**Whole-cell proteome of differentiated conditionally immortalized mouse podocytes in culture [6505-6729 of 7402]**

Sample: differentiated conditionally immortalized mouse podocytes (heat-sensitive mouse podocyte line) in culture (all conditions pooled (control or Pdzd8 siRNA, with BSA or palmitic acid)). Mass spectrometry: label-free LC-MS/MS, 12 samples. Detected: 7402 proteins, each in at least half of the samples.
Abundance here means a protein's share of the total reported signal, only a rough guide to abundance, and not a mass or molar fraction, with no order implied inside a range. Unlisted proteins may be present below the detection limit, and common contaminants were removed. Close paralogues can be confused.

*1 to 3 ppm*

| gene | protein |
| --- | --- |
| Abhd17b | Alpha/beta hydrolase domain-containing protein 17B |
| Ablim2 | Actin-binding LIM protein 2 |
| Acd | Adrenocortical dysplasia protein |
| Adat1 | tRNA-specific adenosine deaminase 1 |
| Adipor1 | Adiponectin receptor protein 1 |
| Adnp2 | Activity-dependent neuroprotector homeobox protein 2 |
| Aff1 | AF4/FMR2 family member 1 |
| Agtpbp1 | Cytosolic carboxypeptidase 1 |
| Apobr | Apolipoprotein B receptor |
| Aptx | Aprataxin |
| Arhgef10l | Rho guanine nucleotide exchange factor 10-like protein |
| Asnsd1 | Asparagine synthetase domain-containing protein 1 |
| Atg10 | Ubiquitin-like-conjugating enzyme ATG10 |
| Atp13a2 | Polyamine-transporting ATPase 13A2 |
| Atr | Serine/threonine-protein kinase ATR |
| B3galnt2 | UDP-GalNAc:beta-1,3-N-acetylgalactosaminyltransferase 2 |
| Bcl2 | Apoptosis regulator Bcl-2 |
| Bicd1 | Protein bicaudal D homolog 1 |
| Bmper | BMP-binding endothelial regulator protein |
| Bmpr1a | Bone morphogenetic protein receptor type-1A |
| Bms1 | BMS1 homolog, ribosome assembly protein (Yeast) |
| Brsk1 | Serine/threonine-protein kinase BRSK1 |
| Ccdc141 | Coiled-coil domain-containing protein 141 |
| Ccdc167 | Coiled-coil domain-containing protein 167 |
| Ccdc85c | Coiled-coil domain-containing protein 85C |
| Ccnd3 | G1/S-specific cyclin-D3 |
| Ccndbp1 | Cyclin-D1-binding protein 1 |
| Cenpc | Centromere protein C |
| Cep250 | Centrosome-associated protein CEP250 |
| Cep68 | Centrosomal protein of 68 kDa |
| Cfap97 | Cilia- and flagella-associated protein 97 |
| Cmc4 | Cx9C motif-containing protein 4 |
| Cnot6 | CCR4-NOT transcription complex subunit 6 |
| Cpeb2 | Cytoplasmic polyadenylation element-binding protein 2 |
| Cradd | Death domain-containing protein CRADD |
| Cwf19l2 | CWF19-like protein 2 |
| Cx3cl1 | Fractalkine |
| Dalrd3 | DALR anticodon-binding domain-containing protein 3 |
| Dcp1b | mRNA-decapping enzyme 1B |
| Dcun1d2 | DCN1-like protein 2 |
| Ddit4 | DNA damage-inducible transcript 4 protein |
| Ddx19b | RNA helicase |
| Dennd5b | DENN domain-containing protein 5B |
| Dnajb5 | DnaJ homolog subfamily B member 5 |
| Dnajb9 | DnaJ homolog subfamily B member 9 |
| Dnlz | DNL-type zinc finger protein |
| Dolk | Dolichol kinase |
| Dpcd | Protein DPCD |
| Dpy19l1 | Protein C-mannosyl-transferase DPY19L1 |
| E2f3 | Transcription factor E2F3 |
| Efemp1 | EGF-containing fibulin-like extracellular matrix protein 1 |
| Errfi1 | ERBB receptor feedback inhibitor 1 |
| Exd2 | Exonuclease 3'-5' domain-containing protein 2 |
| Fahd1 | Oxaloacetate tautomerase FAHD1, mitochondrial |
| Fam135a | Protein FAM135A |
| Fam8a1 | Family with sequence similarity 8, member A1 |
| Fastkd5 | FAST kinase domain-containing protein 5, mitochondrial |
| Fbp2 | Fructose-1,6-bisphosphatase isozyme 2 |
| Fcf1 | rRNA-processing protein FCF1 homolog |
| Fem1aa | Protein fem-1 homolog A-A |
| Fmod | Fibromodulin |
| Foxn3 | Forkhead box protein N3 |
| Fras1 | Extracellular matrix organizing protein FRAS1 |
| Ftsj3 | pre-rRNA 2'-O-ribose RNA methyltransferase FTSJ3 |
| Fut10 | GDP-fucose protein O-fucosyltransferase 3 |
| Galnt17 | Polypeptide N-acetylgalactosaminyltransferase 17 |
| Gatad1 | GATA zinc finger domain-containing protein 1 |
| Gemin2 | Gem-associated protein 2 |
| Ghr | Growth hormone receptor |
| Gnb5 | Guanine nucleotide-binding protein subunit beta-5 |
| Gnl2 | Nucleolar GTP-binding protein 2 |
| Gpr161 | G-protein coupled receptor 161 |
| Gpr180 | Integral membrane protein GPR180 |
| Gtf3a | Transcription factor IIIA |
| Gtpbp2 | GTP-binding protein 2 |
| Gtpbp3 | 5-taurinomethyluridine-[tRNA] synthase subunit GTPB3, mitochondrial |
| Gtse1 | G2 and S phase-expressed protein 1 |
| Haus2 | HAUS augmin-like complex subunit 2 |
| Hbp1 | HMG box-containing protein 1 |
| Hdac11 | Histone deacetylase 11 |
| Hmbox1 | Homeobox-containing protein 1 |
| Hsf1 | Heat shock factor protein 1 |
| Igsf3 | Immunoglobulin superfamily member 3 |
| Itga2b | Integrin alpha-IIb |
| Itgb8 | Integrin beta-8 |
| Kctd20 | BTB/POZ domain-containing protein KCTD20 |
| Kctd3 | BTB/POZ domain-containing protein KCTD3 |
| Kdm4c | Lysine-specific demethylase 4C |
| Klf13 | Krueppel-like factor 13 |
| Klf4 | Krueppel-like factor 4 |
| Klhl8 | Kelch-like protein 8 |
| Kmt2a | Histone-lysine N-methyltransferase 2A |
| Knop1 | Lysine-rich nucleolar protein 1 |
| Kti12 | Protein KTI12 homolog |
| Lca5 | Lebercilin |
| Lnx2 | Ligand of Numb protein X 2 |
| Lrp12 | Low-density lipoprotein receptor-related protein 12 |
| Ltbr | Tumor necrosis factor receptor superfamily member 3 |
| Lysmd2 | LysM and putative peptidoglycan-binding domain-containing protein 2 |
| Macrod1 | ADP-ribose glycohydrolase MACROD1 |
| Mapkapk3 | MAP kinase-activated protein kinase 3 |
| Mapkapk5 | MAP kinase-activated protein kinase 5 |
| Med26 | Mediator of RNA polymerase II transcription subunit 26 |
| Mex3c | RNA-binding E3 ubiquitin-protein ligase MEX3C |
| Mfhas1 | Malignant fibrous histiocytoma-amplified sequence 1 homolog |
| Mgme1 | Mitochondrial genome maintenance exonuclease 1 |
| Mid2 | Probable E3 ubiquitin-protein ligase MID2 |
| Mpo | Myeloperoxidase |
| Mr1 | Major histocompatibility complex class I-related protein 1 |
| Mrpl11 | Large ribosomal subunit protein uL11m |
| Msantd2 | Myb/SANT-like DNA-binding domain-containing protein 2 |
| Mthfd2l | Bifunctional methylenetetrahydrofolate dehydrogenase/cyclohydrolase 2, mitochondrial |
| Mtnap1 | Mitochondrial nucleoid-associated protein 1 |
| Mtnd5 | NADH-ubiquinone oxidoreductase chain 5 |
| Nbr1 | Next to BRCA1 gene 1 protein |
| Ncoa6 | Nuclear receptor coactivator 6 |
| Ndufaf6 | NADH dehydrogenase (ubiquinone) complex I, assembly factor 6 |
| Nfe2l1 | Endoplasmic reticulum membrane sensor NFE2L1 |
| Nod1 | Nucleotide-binding oligomerization domain-containing protein 1 |
| Nr2c1 | Nuclear receptor subfamily 2 group C member 1 |
| Nuak2 | NUAK family SNF1-like kinase 2 |
| Nudt22 | Uridine diphosphate glucose pyrophosphatase NUDT22 |
| Nudt8 | Mitochondrial coenzyme A diphosphatase NUDT8 |
| Otud3 | OTU domain-containing protein 3 |
| Parp2 | Poly [ADP-ribose] polymerase 2 |
| Pcnx3 | Pecanex-like protein 3 |
| Pes1 | Pescadillo homolog |
| Pex13 | Peroxisomal membrane protein PEX13 |
| Pja2 | E3 ubiquitin-protein ligase Praja-2 |
| Plcd4 | 1-phosphatidylinositol 4,5-bisphosphate phosphodiesterase delta-4 |
| Plcg2 | 1-phosphatidylinositol 4,5-bisphosphate phosphodiesterase gamma-2 |
| Plscr3 | Phospholipid scramblase 3 |
| Ppp1r14b | Protein phosphatase 1 regulatory subunit 14B |
| Prpf40b | Pre-mRNA-processing factor 40 homolog B |
| Qser1 | Glutamine and serine-rich protein 1 |
| Rab11fip3 | Rab11 family-interacting protein 3 |
| Rab40c | Ras-related protein Rab-40C |
| Rad9a | Cell cycle checkpoint control protein RAD9A |
| Rai1 | Retinoic acid-induced protein 1 |
| Raph1 | Ras association (RalGDS/AF-6) and pleckstrin homology domains 1 |
| Rcan1 | Calcipressin-1 |
| Rcl1 | RNA 3'-terminal phosphate cyclase-like protein |
| Rft1 | Man(5)GlcNAc(2)-PP-dolichol translocation protein RFT1 |
| Ric8b | Chaperone Ric-8B |
| Rnf11 | RING finger protein 11 |
| Rnpepl1 | Aminopeptidase RNPEPL1 |
| Rrp8 | Ribosomal RNA-processing protein 8 |
| Rsrc2 | Arginine/serine-rich coiled-coil protein 2 |
| Rxra | Retinoic acid receptor RXR-alpha |
| Rxrb | Retinoic acid receptor RXR-beta |
| Senp6 | Sentrin-specific protease 6 |
| Septin6 | Septin-6 |
| Setd6 | N-lysine methyltransferase SETD6 |
| Shq1 | Protein SHQ1 homolog |
| Skap2 | Src kinase-associated phosphoprotein 2 |
| Slc12a6 | Solute carrier family 12 member 6 |
| Slc38a1 | Sodium-coupled neutral amino acid symporter 1 |
| Slc38a2 | Sodium-coupled neutral amino acid symporter 2 |
| Smap | Small acidic protein |
| Sned1 | Sushi, nidogen and EGF-like domain-containing protein 1 |
| Sox4 | Transcription factor SOX-4 |
| Sphk1 | Sphingosine kinase 1 |
| Spice1 | Spindle and centriole-associated protein 1 |
| Sppl2b | Signal peptide peptidase-like 2B |
| Srebf2 | Sterol regulatory element-binding protein 2 |
| St7 | Suppressor of tumorigenicity 7 protein |
| Stambpl1 | AMSH-like protease |
| Sugp2 | SURP and G-patch domain-containing protein 2 |
| Tada2a | Transcriptional adapter 2-alpha |
| Tanc2 | Protein TANC2 |
| Tatdn2 | TatD DNase domain containing 2 |
| Tatdn3 | Putative deoxyribonuclease TATDN3 |
| Tbc1d16 | TBC1 domain family, member 16 |
| Tbc1d25 | TBC1 domain family member 25 |
| Tent2 | Poly(A) RNA polymerase GLD2 |
| Tfap2a | Transcription factor AP-2-alpha |
| Tfcp2l1 | Transcription factor CP2-like protein 1 |
| Tgfb1 | Transforming growth factor beta-1 proprotein |
| Tmcc3 | Transmembrane and coiled-coil domain protein 3 |
| Tmco6 | Transmembrane and coiled-coil domain-containing protein 6 |
| Tmem41b | Transmembrane protein 41B |
| Tmem67 | Meckelin |
| Tnfsf12 | Tumor necrosis factor ligand superfamily member 12 |
| Tnip2 | TNFAIP3-interacting protein 2 |
| Traf4 | TNF receptor-associated factor 4 |
| Trim59 | Tripartite motif-containing protein 59 |
| Tyms | Thymidylate synthase |
| Tyw3 | tRNA wybutosine-synthesizing protein 3 homolog |
| Ube2j2 | Ubiquitin-conjugating enzyme E2 J2 |
| Usp28 | Ubiquitin carboxyl-terminal hydrolase 28 |
| Vps13b | Intermembrane lipid transfer protein VPS13B |
| Vps37b | Vacuolar protein sorting-associated protein 37B |
| Wdr83 | WD repeat domain-containing protein 83 |
| Wnt7a | Protein Wnt-7a |
| Wwp2 | NEDD4-like E3 ubiquitin-protein ligase WWP2 |
| Xpr1 | Solute carrier family 53 member 1 |
| Zbtb1 | Zinc finger and BTB domain-containing protein 1 |
| Zbtb21 | Zinc finger and BTB domain containing 21 |
| Zbtb45 | Zinc finger and BTB domain-containing protein 45 |
| Zdhhc18 | Palmitoyltransferase ZDHHC18 |
| Zfc3h1 | Zinc finger, C3H1-type containing |
| Zfp384 | Zinc finger protein 384 |
| Zfp869 | Zinc finger protein 869 |
| Zmiz1 | Zinc finger MIZ domain-containing protein 1 |
| Zmym3 | Zinc finger MYM-type protein 3 |
| Znf513 | Zinc finger protein 513 |

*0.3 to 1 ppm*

| gene name | protein name |
| --- | --- |
| Adprm | Manganese-dependent ADP-ribose/CDP-alcohol diphosphatase |
| Arg1 | Arginase-1 |
| Bcar3 | Breast cancer anti-estrogen resistance protein 3 homolog |
| Cep290 | Centrosomal protein of 290 kDa |
| D17h6s53e | Uncharacterized protein C6orf47 homolog |
| Fbxw2 | F-box/WD repeat-containing protein 2 |
| Fdx2 | Ferredoxin-2, mitochondrial |
| Hpse | Heparanase |
| Il10rb | Interleukin-10 receptor subunit beta |
| Irx1 | Iroquois-class homeodomain protein IRX-1 |
| Kcnk5 | Potassium channel TASK2 |
| L3mbtl3 | Lethal(3)malignant brain tumor-like protein 3 |
| Ndst2 | Bifunctional heparan sulfate N-deacetylase/N-sulfotransferase 2 |
| Ofd1 | Centriole and centriolar satellite protein OFD1 |
| Pltp | Phospholipid transfer protein |
| Rubcn | Run domain Beclin-1-interacting and cysteine-rich domain-containing protein |
| Ttc23 | Tetratricopeptide repeat protein 23 |
| Zfhx3 | Zinc finger homeobox protein 3 |
| Znf451 | E3 SUMO-protein ligase ZNF451 |